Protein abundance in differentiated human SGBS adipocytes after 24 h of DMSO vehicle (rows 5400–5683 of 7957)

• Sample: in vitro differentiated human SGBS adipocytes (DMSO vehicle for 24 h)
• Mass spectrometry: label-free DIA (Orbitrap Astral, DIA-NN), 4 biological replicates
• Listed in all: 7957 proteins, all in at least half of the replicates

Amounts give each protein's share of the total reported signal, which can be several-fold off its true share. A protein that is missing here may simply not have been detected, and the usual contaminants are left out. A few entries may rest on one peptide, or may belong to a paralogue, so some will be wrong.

| rank | gene | protein | share (ppm) | found in |
| --- | --- | --- | --- | --- |
| 5400 | CDNF | Cerebral dopamine neurotrophic factor | 3.6 | 4/4 |
| 5401 | ARHGEF37 | Rho guanine nucleotide exchange factor 37 | 3.6 | 4/4 |
| 5402 | ADAM9 | Disintegrin and metalloproteinase domain-containing protein 9 | 3.6 | 4/4 |
| 5403 | DNAJC25 | DnaJ homolog subfamily C member 25 | 3.6 | 4/4 |
| 5404 | WASHC2C | WASH complex subunit 2C | 3.6 | 4/4 |
| 5405 | TMEM63A | Mechanosensitive cation channel TMEM63A | 3.6 | 4/4 |
| 5406 | WDR3 | WD repeat-containing protein 3 | 3.6 | 4/4 |
| 5407 | ZNF706 | Zinc finger protein 706 | 3.6 | 4/4 |
| 5408 | MICU3 | Calcium uptake protein 3, mitochondrial | 3.6 | 4/4 |
| 5409 | UTP20 | Small subunit processome component 20 homolog | 3.6 | 4/4 |
| 5410 | EXOSC1 | Exosome complex component CSL4 | 3.6 | 4/4 |
| 5411 | UBE2E2 | Ubiquitin-conjugating enzyme E2 E2 | 3.6 | 4/4 |
| 5412 | PTEN | Phosphatidylinositol 3,4,5-trisphosphate 3-phosphatase and dual-specificity protein phosphatase PTEN | 3.6 | 4/4 |
| 5413 | RBCK1 | RanBP-type and C3HC4-type zinc finger-containing protein 1 | 3.6 | 4/4 |
| 5414 | EIF4E3 | Eukaryotic translation initiation factor 4E type 3 | 3.6 | 4/4 |
| 5415 | SLC4A2 | Anion exchange protein 2 | 3.6 | 4/4 |
| 5416 | FAM174A | Membrane protein FAM174A | 3.6 | 4/4 |
| 5417 | FBXW11 | F-box/WD repeat-containing protein 11 | 3.6 | 4/4 |
| 5418 | TFCP2 | Alpha-globin transcription factor CP2 | 3.6 | 4/4 |
| 5419 | ARID1A | AT-rich interactive domain-containing protein 1A | 3.6 | 4/4 |
| 5420 | PEX13 | Peroxisomal membrane protein PEX13 | 3.6 | 4/4 |
| 5421 | KIF3A | Kinesin-like protein KIF3A | 3.6 | 4/4 |
| 5422 | ATG12 | Ubiquitin-like protein ATG12 | 3.5 | 4/4 |
| 5423 | NAA30 | N-alpha-acetyltransferase 30 | 3.5 | 4/4 |
| 5424 | CLTCL1 | Clathrin heavy chain 2 | 3.5 | 4/4 |
| 5425 | TOP3B | DNA topoisomerase 3-beta-1 | 3.5 | 4/4 |
| 5426 | FBXO3 | F-box only protein 3 | 3.5 | 4/4 |
| 5427 | YIPF1 | Protein YIPF1 | 3.5 | 4/4 |
| 5428 | OAS3 | 2'-5'-oligoadenylate synthase 3 | 3.5 | 3/4 |
| 5429 | PRELID3B | PRELI domain containing protein 3B | 3.5 | 4/4 |
| 5430 | PACS2 | Phosphofurin acidic cluster sorting protein 2 | 3.5 | 4/4 |
| 5431 | ABTB2 | Ankyrin repeat and BTB/POZ domain-containing protein 2 | 3.5 | 4/4 |
| 5432 | ACYP1 | Acylphosphatase-1 | 3.5 | 4/4 |
| 5433 | TUBA1A | Tubulin alpha-1A chain | 3.5 | 4/4 |
| 5434 | DNAJB14 | DnaJ homolog subfamily B member 14 | 3.5 | 4/4 |
| 5435 | C2orf42 | Uncharacterized protein C2orf42 | 3.5 | 2/4 |
| 5436 | NFATC1 | Nuclear factor of activated T-cells, cytoplasmic 1 | 3.5 | 3/4 |
| 5437 | SLC43A2 | Large neutral amino acids transporter small subunit 4 | 3.5 | 4/4 |
| 5438 | CCDC92 | Coiled-coil domain-containing protein 92 | 3.5 | 4/4 |
| 5439 | SLC38A9 | Neutral amino acid transporter 9 | 3.5 | 4/4 |
| 5440 | LAGE3 | EKC/KEOPS complex subunit LAGE3 | 3.5 | 4/4 |
| 5441 | PDE1C | Dual specificity calcium/calmodulin-dependent 3',5'-cyclic nucleotide phosphodiesterase 1C | 3.5 | 4/4 |
| 5442 | PPP2R3A | Serine/threonine-protein phosphatase 2A regulatory subunit B'' subunit alpha | 3.5 | 4/4 |
| 5443 | FAM241A | Uncharacterized protein FAM241A | 3.5 | 4/4 |
| 5444 | SPRY1 | Protein sprouty homolog 1 | 3.5 | 4/4 |
| 5445 | ZFYVE26 | Zinc finger FYVE domain-containing protein 26 | 3.5 | 4/4 |
| 5446 | TMEM123 | Porimin | 3.5 | 3/4 |
| 5447 | MTRF1 | Peptide chain release factor 1, mitochondrial | 3.5 | 4/4 |
| 5448 | FLCN | Folliculin | 3.5 | 4/4 |
| 5449 | SERGEF | Secretion-regulating guanine nucleotide exchange factor | 3.5 | 4/4 |
| 5450 | CPEB4 | Cytoplasmic polyadenylation element-binding protein 4 | 3.4 | 4/4 |
| 5451 | TRAF2 | TNF receptor-associated factor 2 | 3.4 | 4/4 |
| 5452 | BLOC1S4 | Biogenesis of lysosome-related organelles complex 1 subunit 4 | 3.4 | 4/4 |
| 5453 | GATAD2A | Transcriptional repressor p66-alpha | 3.4 | 4/4 |
| 5454 | ZNF512 | Zinc finger protein 512 | 3.4 | 4/4 |
| 5455 | BLOC1S5 | Biogenesis of lysosome-related organelles complex 1 subunit 5 | 3.4 | 4/4 |
| 5456 | USP9Y | Ubiquitin carboxyl-terminal hydrolase 9Y | 3.4 | 4/4 |
| 5457 | LTBP2 | Latent-transforming growth factor beta-binding protein 2 | 3.4 | 4/4 |
| 5458 | RCOR1 | REST corepressor 1 | 3.4 | 4/4 |
| 5459 | MIDEAS | Mitotic deacetylase-associated SANT domain protein | 3.4 | 4/4 |
| 5460 | METTL26 | Methyltransferase-like 26 | 3.4 | 4/4 |
| 5461 | REL | Proto-oncogene c-Rel | 3.4 | 4/4 |
| 5462 | CWC15 | Spliceosome-associated protein CWC15 homolog | 3.4 | 4/4 |
| 5463 | CD99 | CD99 antigen | 3.4 | 4/4 |
| 5464 | MIGA1 | Mitoguardin 1 | 3.4 | 4/4 |
| 5465 | TLK2 | Serine/threonine-protein kinase tousled-like 2 | 3.4 | 4/4 |
| 5466 | PKD2 | Polycystin-2 | 3.4 | 4/4 |
| 5467 | TOP2B | DNA topoisomerase 2-beta | 3.4 | 4/4 |
| 5468 | TSPYL5 | Testis-specific Y-encoded-like protein 5 | 3.4 | 4/4 |
| 5469 | FYTTD1 | UAP56-interacting factor | 3.4 | 4/4 |
| 5470 | RBFA | Putative ribosome-binding factor A, mitochondrial | 3.4 | 4/4 |
| 5471 | TRAM2 | Translocating chain-associated membrane protein 2 | 3.4 | 3/4 |
| 5472 | NUP62 | Nuclear pore glycoprotein p62 | 3.4 | 2/4 |
| 5473 | PKP4 | Plakophilin-4 | 3.4 | 4/4 |
| 5474 | GTF2H4 | General transcription factor IIH subunit 4 | 3.4 | 4/4 |
| 5475 | NTM | Neurotrimin | 3.4 | 4/4 |
| 5476 | MCL1 | Induced myeloid leukemia cell differentiation protein Mcl-1 | 3.4 | 4/4 |
| 5477 | PRP4K | Serine/threonine-protein kinase PRP4 homolog | 3.4 | 4/4 |
| 5478 | NDN | Necdin | 3.4 | 4/4 |
| 5479 | SLC46A3 | Lysosomal proton-coupled steroid conjugate and bile acid symporter SLC46A3 | 3.3 | 4/4 |
| 5480 | TTC19 | Tetratricopeptide repeat protein 19, mitochondrial | 3.3 | 4/4 |
| 5481 | TAF7 | Transcription initiation factor TFIID subunit 7 | 3.3 | 4/4 |
| 5482 | CNEP1R1 | Nuclear envelope phosphatase-regulatory subunit 1 | 3.3 | 4/4 |
| 5483 | LPAR1 | Lysophosphatidic acid receptor 1 | 3.3 | 4/4 |
| 5484 | MFSD8 | Major facilitator superfamily domain-containing protein 8 | 3.3 | 4/4 |
| 5485 | SLC4A7 | Sodium bicarbonate cotransporter 3 | 3.3 | 4/4 |
| 5486 | APTX | Aprataxin | 3.3 | 4/4 |
| 5487 | WDR47 | WD repeat-containing protein 47 | 3.3 | 4/4 |
| 5488 | GORASP1 | Golgi reassembly-stacking protein 1 | 3.3 | 4/4 |
| 5489 | PPP1R9A | Neurabin-1 | 3.3 | 4/4 |
| 5490 | LPIN3 | Phosphatidate phosphatase LPIN3 | 3.3 | 4/4 |
| 5491 | SEC11C | Signal peptidase complex catalytic subunit SEC11C | 3.3 | 4/4 |
| 5492 | SLC20A2 | Sodium-dependent phosphate transporter 2 | 3.3 | 4/4 |
| 5493 | KATNB1 | Katanin p80 WD40 repeat-containing subunit B1 | 3.3 | 4/4 |
| 5494 | RNF187 | E3 ubiquitin-protein ligase RNF187 | 3.3 | 4/4 |
| 5495 | ELP4 | Elongator complex protein 4 | 3.3 | 4/4 |
| 5496 | TM2D3 | TM2 domain-containing protein 3 | 3.3 | 3/4 |
| 5497 | FTO | Alpha-ketoglutarate-dependent dioxygenase FTO | 3.3 | 4/4 |
| 5498 | MARCHF6 | E3 ubiquitin-protein ligase MARCHF6 | 3.3 | 4/4 |
| 5499 | RPS6KC1 | Ribosomal protein S6 kinase delta-1 | 3.3 | 4/4 |
| 5500 | GPAT4 | Glycerol-3-phosphate acyltransferase 4 | 3.2 | 4/4 |
| 5501 | TIA1 | Cytotoxic granule associated RNA binding protein TIA1 | 3.2 | 4/4 |
| 5502 | SGTA | Small glutamine-rich tetratricopeptide repeat-containing protein alpha | 3.2 | 4/4 |
| 5503 | SLC39A10 | Zinc transporter ZIP10 | 3.2 | 4/4 |
| 5504 | STRADA | STE20-related kinase adapter protein alpha | 3.2 | 4/4 |
| 5505 | AKTIP | AKT-interacting protein | 3.2 | 4/4 |
| 5506 | USP20 | Ubiquitin carboxyl-terminal hydrolase 20 | 3.2 | 4/4 |
| 5507 | PCF11 | Pre-mRNA cleavage complex 2 protein Pcf11 | 3.2 | 4/4 |
| 5508 | GGT5 | Glutathione hydrolase 5 proenzyme | 3.2 | 4/4 |
| 5509 | CNST | Consortin | 3.2 | 4/4 |
| 5510 | NFATC2IP | NFATC2-interacting protein | 3.2 | 4/4 |
| 5511 | MYMX | Protein myomixer | 3.2 | 4/4 |
| 5512 | LYSMD1 | LysM and putative peptidoglycan-binding domain-containing protein 1 | 3.2 | 4/4 |
| 5513 | MAPK8 | Mitogen-activated protein kinase 8 | 3.2 | 4/4 |
| 5514 | STEAP3 | Metalloreductase STEAP3 | 3.2 | 4/4 |
| 5515 | PRKCI | Protein kinase C iota type | 3.2 | 4/4 |
| 5516 | WDR53 | WD repeat-containing protein 53 | 3.2 | 4/4 |
| 5517 | TRMT2B | tRNA (uracil-5-)-methyltransferase homolog B | 3.2 | 4/4 |
| 5518 | RIPK2 | Receptor-interacting serine/threonine-protein kinase 2 | 3.2 | 4/4 |
| 5519 | STAG2 | Cohesin subunit SA-2 | 3.2 | 4/4 |
| 5520 | BMPER | BMP-binding endothelial regulator protein | 3.2 | 4/4 |
| 5521 | CAMP | Cathelicidin antimicrobial peptide | 3.2 | 2/4 |
| 5522 | SHISA4 | Protein shisa-4 | 3.2 | 4/4 |
| 5523 | FHIP2B | FHF complex subunit HOOK-interacting protein 2B | 3.2 | 4/4 |
| 5524 | NUDT15 | Nucleotide triphosphate diphosphatase NUDT15 | 3.2 | 4/4 |
| 5525 | ATP13A2 | Polyamine-transporting ATPase 13A2 | 3.2 | 4/4 |
| 5526 | SOWAHC | Ankyrin repeat domain-containing protein SOWAHC | 3.2 | 4/4 |
| 5527 | ATN1 | Atrophin-1 | 3.2 | 4/4 |
| 5528 | TRRAP | Transformation/transcription domain-associated protein | 3.2 | 4/4 |
| 5529 | SLC8B1 | Mitochondrial sodium/calcium exchanger protein | 3.2 | 4/4 |
| 5530 | MFSD3 | Major facilitator superfamily domain-containing protein 3 | 3.2 | 4/4 |
| 5531 | FBN2 | Fibrillin-2 | 3.2 | 4/4 |
| 5532 | CBLB | E3 ubiquitin-protein ligase CBL-B | 3.2 | 4/4 |
| 5533 | CCDC167 | Coiled-coil domain-containing protein 167 | 3.2 | 4/4 |
| 5534 | ALS2 | Alsin | 3.2 | 4/4 |
| 5535 | ZER1 | Protein zer-1 homolog | 3.2 | 4/4 |
| 5536 | ZC3HC1 | Zinc finger C3HC-type protein 1 | 3.2 | 4/4 |
| 5537 | CDAN1 | Codanin-1 | 3.2 | 4/4 |
| 5538 | RB1 | Retinoblastoma-associated protein | 3.2 | 4/4 |
| 5539 | DCAF5 | DDB1- and CUL4-associated factor 5 | 3.2 | 4/4 |
| 5540 | LPCAT4 | Lysophospholipid acyltransferase LPCAT4 | 3.2 | 4/4 |
| 5541 | MIGA2 | Mitoguardin 2 | 3.2 | 4/4 |
| 5542 | RHBDD3 | Rhomboid domain-containing protein 3 | 3.2 | 4/4 |
| 5543 | TATDN3 | Deoxyribonuclease TATDN3 | 3.1 | 4/4 |
| 5544 | OPHN1 | Oligophrenin-1 | 3.1 | 4/4 |
| 5545 | CD14 | Monocyte differentiation antigen CD14 | 3.1 | 4/4 |
| 5546 | CLEC16A | Protein CLEC16A | 3.1 | 4/4 |
| 5547 | ZNF346 | Zinc finger protein 346 | 3.1 | 4/4 |
| 5548 | TXNL4A | Thioredoxin-like protein 4A | 3.1 | 4/4 |
| 5549 | PARD3 | Partitioning defective 3 homolog | 3.1 | 4/4 |
| 5550 | TRPS1 | Zinc finger transcription factor Trps1 | 3.1 | 4/4 |
| 5551 | GOLIM4 | Golgi integral membrane protein 4 | 3.1 | 4/4 |
| 5552 | GALNT10 | Polypeptide N-acetylgalactosaminyltransferase 10 | 3.1 | 4/4 |
| 5553 | UBE2F | NEDD8-conjugating enzyme UBE2F | 3.1 | 4/4 |
| 5554 | VAV2 | Guanine nucleotide exchange factor VAV2 | 3.1 | 4/4 |
| 5555 | PEX6 | Peroxisomal ATPase PEX6 | 3.1 | 4/4 |
| 5556 | MORF4L2 | Mortality factor 4-like protein 2 | 3.1 | 4/4 |
| 5557 | CEP41 | Centrosomal protein of 41 kDa | 3.1 | 4/4 |
| 5558 | CHST14 | Carbohydrate sulfotransferase 14 | 3.1 | 4/4 |
| 5559 | HIGD2A | HIG1 domain family member 2A, mitochondrial | 3.1 | 4/4 |
| 5560 | RNGTT | mRNA-capping enzyme | 3.1 | 4/4 |
| 5561 | PLAUR | Urokinase plasminogen activator surface receptor | 3.1 | 4/4 |
| 5562 | GGA2 | ADP-ribosylation factor-binding protein GGA2 | 3.1 | 4/4 |
| 5563 | PPWD1 | Peptidylprolyl isomerase domain and WD repeat-containing protein 1 | 3.1 | 4/4 |
| 5564 | DCP1B | mRNA-decapping enzyme 1B | 3.1 | 4/4 |
| 5565 | STK4 | Serine/threonine-protein kinase 4 | 3.1 | 4/4 |
| 5566 | PRELP | Prolargin | 3.1 | 4/4 |
| 5567 | APAF1 | Apoptotic protease-activating factor 1 | 3.1 | 4/4 |
| 5568 | NR2F6 | Nuclear receptor subfamily 2 group F member 6 | 3.1 | 4/4 |
| 5569 | MAST4 | Microtubule-associated serine/threonine-protein kinase 4 | 3.1 | 4/4 |
| 5570 | MTMR12 | Myotubularin-related protein 12 | 3.1 | 4/4 |
| 5571 | AKT3 | RAC-gamma serine/threonine-protein kinase | 3.1 | 4/4 |
| 5572 | MAP3K4 | Mitogen-activated protein kinase kinase kinase 4 | 3.1 | 4/4 |
| 5573 | ACVR1C | Activin receptor type-1C | 3.1 | 4/4 |
| 5574 | LSM8 | U6 snRNA-associated Sm-like protein LSm8 | 3.1 | 4/4 |
| 5575 | ARK2N | Protein ARK2N | 3.1 | 4/4 |
| 5576 | TAOK2 | Serine/threonine-protein kinase TAO2 | 3.1 | 4/4 |
| 5577 | WIZ | Protein Wiz | 3.1 | 4/4 |
| 5578 | QSOX1 | Sulfhydryl oxidase 1 | 3.1 | 4/4 |
| 5579 | NDUFB1 | NADH dehydrogenase [ubiquinone] 1 beta subcomplex subunit 1 | 3.1 | 4/4 |
| 5580 | C11orf98 | Uncharacterized protein C11orf98 | 3.1 | 4/4 |
| 5581 | PLA2G2A | Phospholipase A2, membrane associated | 3 | 4/4 |
| 5582 | TNFAIP3 | Tumor necrosis factor alpha-induced protein 3 | 3 | 3/4 |
| 5583 | ZNF593 | Zinc finger protein 593 | 3 | 4/4 |
| 5584 | PEX10 | Peroxisome biogenesis factor 10 | 3 | 4/4 |
| 5585 | GDAP1 | Ganglioside-induced differentiation-associated protein 1 | 3 | 4/4 |
| 5586 | ALG13 | UDP-N-acetylglucosamine transferase subunit ALG13 | 3 | 4/4 |
| 5587 | COX16 | Cytochrome c oxidase assembly protein COX16 homolog, mitochondrial | 3 | 4/4 |
| 5588 | RPUSD3 | Mitochondrial mRNA pseudouridine synthase RPUSD3 | 3 | 4/4 |
| 5589 | CCNDBP1 | Cyclin-D1-binding protein 1 | 3 | 4/4 |
| 5590 | PCDHGA2 | Protocadherin gamma-A2 | 3 | 4/4 |
| 5591 | CHPF2 | Chondroitin sulfate glucuronyltransferase | 3 | 4/4 |
| 5592 | SACS | Sacsin | 3 | 4/4 |
| 5593 | MTRF1L | Peptide chain release factor 1-like, mitochondrial | 3 | 4/4 |
| 5594 | GDPD5 | Glycerophosphodiester phosphodiesterase domain-containing protein 5 | 3 | 4/4 |
| 5595 | CRLF3 | Cytokine receptor-like factor 3 | 3 | 4/4 |
| 5596 | SF3B4 | Splicing factor 3B subunit 4 | 3 | 4/4 |
| 5597 | CRTC1 | CREB-regulated transcription coactivator 1 | 3 | 4/4 |
| 5598 | USP34 | Ubiquitin carboxyl-terminal hydrolase 34 | 3 | 4/4 |
| 5599 | CEP76 | Centrosomal protein of 76 kDa | 3 | 3/4 |
| 5600 | WNT5A | Protein Wnt-5a | 3 | 4/4 |
| 5601 | LUC7L | Putative RNA-binding protein Luc7-like 1 | 3 | 4/4 |
| 5602 | RFC5 | Replication factor C subunit 5 | 3 | 4/4 |
| 5603 | EED | Polycomb protein EED | 3 | 4/4 |
| 5604 | CEP85 | Centrosomal protein of 85 kDa | 3 | 2/4 |
| 5605 | TAFAZZIN | Tafazzin | 3 | 4/4 |
| 5606 | POMT2 | Protein O-mannosyl-transferase 2 | 3 | 4/4 |
| 5607 | SLC22A23 | Solute carrier family 22 member 23 | 3 | 4/4 |
| 5608 | NLE1 | Notchless protein homolog 1 | 3 | 4/4 |
| 5609 | GGT7 | Glutathione hydrolase 7 | 3 | 4/4 |
| 5610 | SPIN1 | Spindlin-1 | 3 | 4/4 |
| 5611 | SNX29 | Sorting nexin-29 | 3 | 4/4 |
| 5612 | MCRIP2 | MAPK regulated corepressor interacting protein 2 | 3 | 4/4 |
| 5613 | RSRC2 | Arginine/serine-rich coiled-coil protein 2 | 3 | 4/4 |
| 5614 | COPS8 | COP9 signalosome complex subunit 8 | 3 | 4/4 |
| 5615 | AFG2B | ATPase family gene 2 protein homolog B | 3 | 4/4 |
| 5616 | INTS14 | Integrator complex subunit 14 | 3 | 4/4 |
| 5617 | GLT8D1 | Glycosyltransferase 8 domain-containing protein 1 | 3 | 4/4 |
| 5618 | JMJD6 | Bifunctional arginine demethylase and lysyl-hydroxylase JMJD6 | 3 | 4/4 |
| 5619 | TMOD2 | Tropomodulin-2 | 2.9 | 4/4 |
| 5620 | KIF26B | Kinesin-like protein KIF26B | 2.9 | 4/4 |
| 5621 | ZRSR2 | U2 small nuclear ribonucleoprotein auxiliary factor 35 kDa subunit-related protein 2 | 2.9 | 3/4 |
| 5622 | MAK16 | Protein MAK16 homolog | 2.9 | 4/4 |
| 5623 | SUGP1 | SURP and G-patch domain-containing protein 1 | 2.9 | 4/4 |
| 5624 | PKP2 | Plakophilin-2 | 2.9 | 4/4 |
| 5625 | FKBP14 | Peptidyl-prolyl cis-trans isomerase FKBP14 | 2.9 | 4/4 |
| 5626 | P2RY12 | P2Y purinoceptor 12 | 2.9 | 4/4 |
| 5627 | WDSUB1 | WD repeat, SAM and U-box domain-containing protein 1 | 2.9 | 4/4 |
| 5628 | TARBP1 | tRNA (guanosine(18)-2'-O)-methyltransferase TARBP1 | 2.9 | 4/4 |
| 5629 | MBOAT2 | Membrane-bound glycerophospholipid O-acyltransferase 2 | 2.9 | 4/4 |
| 5630 | CHP1 | Calcineurin B homologous protein 1 | 2.9 | 4/4 |
| 5631 | FILIP1L | Filamin A-interacting protein 1-like | 2.9 | 4/4 |
| 5632 | GAB1 | GRB2-associated-binding protein 1 | 2.9 | 4/4 |
| 5633 | GAS6 | Growth arrest-specific protein 6 | 2.9 | 4/4 |
| 5634 | SMYD2 | N-lysine methyltransferase SMYD2 | 2.9 | 4/4 |
| 5635 | SERINC3 | Serine incorporator 3 | 2.9 | 4/4 |
| 5636 | NIPA1 | Magnesium transporter NIPA1 | 2.9 | 4/4 |
| 5637 | CD55 | Complement decay-accelerating factor | 2.9 | 4/4 |
| 5638 | PITPNC1 | Cytoplasmic phosphatidylinositol transfer protein 1 | 2.9 | 4/4 |
| 5639 | KEAP1 | Kelch-like ECH-associated protein 1 | 2.9 | 4/4 |
| 5640 | DMAP1 | DNA methyltransferase 1-associated protein 1 | 2.9 | 4/4 |
| 5641 | FNBP1L | Formin-binding protein 1-like | 2.9 | 4/4 |
| 5642 | INPP4A | Inositol polyphosphate-4-phosphatase type I A | 2.9 | 4/4 |
| 5643 | ZBTB20 | Zinc finger and BTB domain-containing protein 20 | 2.9 | 4/4 |
| 5644 | EXOSC8 | Exosome complex component RRP43 | 2.9 | 4/4 |
| 5645 | DYM | Dymeclin | 2.9 | 4/4 |
| 5646 | PLA2G6 | 85/88 kDa calcium-independent phospholipase A2 | 2.9 | 4/4 |
| 5647 | EFCAB14 | EF-hand calcium-binding domain-containing protein 14 | 2.9 | 4/4 |
| 5648 | SH3BP4 | SH3 domain-binding protein 4 | 2.9 | 4/4 |
| 5649 | DHRSX | Polyprenol dehydrogenase | 2.9 | 4/4 |
| 5650 | DRAM2 | DNA damage-regulated autophagy modulator protein 2 | 2.9 | 4/4 |
| 5651 | MIB1 | E3 ubiquitin-protein ligase MIB1 | 2.9 | 4/4 |
| 5652 | NBN | Nibrin | 2.9 | 4/4 |
| 5653 | MAPK11 | Mitogen-activated protein kinase 11 | 2.9 | 4/4 |
| 5654 | PRPF39 | Pre-mRNA-processing factor 39 | 2.8 | 4/4 |
| 5655 | RPL22L1 | Ribosomal protein eL22-like | 2.8 | 4/4 |
| 5656 | MFSD4B | Sodium-dependent glucose transporter 1 | 2.8 | 4/4 |
| 5657 | SMARCAL1 | SWI/SNF-related matrix-associated actin-dependent regulator of chromatin subfamily A-like protein 1 | 2.8 | 4/4 |
| 5658 | ATF7IP | Activating transcription factor 7-interacting protein 1 | 2.8 | 4/4 |
| 5659 | HAUS6 | HAUS augmin-like complex subunit 6 | 2.8 | 4/4 |
| 5660 | CROT | Peroxisomal carnitine O-octanoyltransferase | 2.8 | 4/4 |
| 5661 | MAGED1 | Melanoma-associated antigen D1 | 2.8 | 4/4 |
| 5662 | GABPA | GA-binding protein alpha chain | 2.8 | 4/4 |
| 5663 | CFAP36 | Cilia- and flagella-associated protein 36 | 2.8 | 4/4 |
| 5664 | STK26 | Serine/threonine-protein kinase 26 | 2.8 | 4/4 |
| 5665 | POLR1A | DNA-directed RNA polymerase I subunit RPA1 | 2.8 | 4/4 |
| 5666 | HMBOX1 | Homeobox-containing protein 1 | 2.8 | 4/4 |
| 5667 | DMAC2 | Distal membrane-arm assembly complex protein 2 | 2.8 | 4/4 |
| 5668 | SH2B1 | SH2B adapter protein 1 | 2.8 | 4/4 |
| 5669 | ORMDL1 | ORM1-like protein 1 | 2.8 | 4/4 |
| 5670 | XRCC4 | DNA repair protein XRCC4 | 2.8 | 4/4 |
| 5671 | RAB3B | Ras-related protein Rab-3B | 2.8 | 4/4 |
| 5672 | RHBDF1 | Inactive rhomboid protein 1 | 2.8 | 4/4 |
| 5673 | GLE1 | mRNA export factor GLE1 | 2.8 | 4/4 |
| 5674 | NIFK | MKI67 FHA domain-interacting nucleolar phosphoprotein | 2.8 | 4/4 |
| 5675 | USF1 | Upstream stimulatory factor 1 | 2.8 | 4/4 |
| 5676 | ABI3BP | Target of Nesh-SH3 | 2.8 | 4/4 |
| 5677 | MALSU1 | Mitochondrial assembly of ribosomal large subunit protein 1 | 2.8 | 4/4 |
| 5678 | TDRKH | Tudor and KH domain-containing protein | 2.8 | 4/4 |
| 5679 | UBXN8 | UBX domain-containing protein 8 | 2.8 | 4/4 |
| 5680 | AAGAB | Alpha- and gamma-adaptin-binding protein p34 | 2.8 | 4/4 |
| 5681 | DYRK1A | Dual specificity tyrosine-phosphorylation-regulated kinase 1A | 2.8 | 4/4 |
| 5682 | CDKN2C | Cyclin-dependent kinase 4 inhibitor C | 2.8 | 4/4 |
| 5683 | RNF141 | RING finger protein 141 | 2.8 | 4/4 |